Cytochrome b-c1 complex subunit 8 (uqcrq) in Danio rerio [F1QEJ5]

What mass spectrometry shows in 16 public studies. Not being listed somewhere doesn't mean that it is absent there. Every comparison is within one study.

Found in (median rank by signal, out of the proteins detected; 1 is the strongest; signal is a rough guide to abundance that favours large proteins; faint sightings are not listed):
liver: rank 200 of 5200 (1 study)
ventricle: rank 220 of 5000 (1 study)
atrium: rank 280 of 5300 (1 study)
larval trunk: rank 360 of 5700 (1 study)
heart: rank 180 of 1200 (1 study)
larva: rank 280 of 1300 (1 study)
medulla oblongata: rank 250 of 580 (1 study)
heart atrium: rank 320 of 830 (1 study)
telencephalon: rank 300 of 700 (1 study)
tectum and habenula: rank 310 of 720 (1 study)
PAC2 cells: rank 1300 of 6400 (1 study)
sperm: rank 1300 of 4700 (1 study)
embryo: rank 990 of 2700 (2 studies, 970 to 1000)
testis: rank 710 of 1100 (1 study)
eye: rank 1200 of 2700 (1 study)
endothelial cells: rank 1100 of 2000 (1 study)

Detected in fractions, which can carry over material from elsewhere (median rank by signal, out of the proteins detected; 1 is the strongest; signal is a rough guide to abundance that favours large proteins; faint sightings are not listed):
skeletal muscle, mitochondria: rank 73 of 1100 (1 study)

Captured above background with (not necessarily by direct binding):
fully decellularized vs native whole ventricles — ventricles of adult zebrafish hearts — quantified only in fully decellularized (n=3)
half-decellularized vs native whole ventricles — ventricles of adult zebrafish hearts — quantified only in half decellularized (n=3)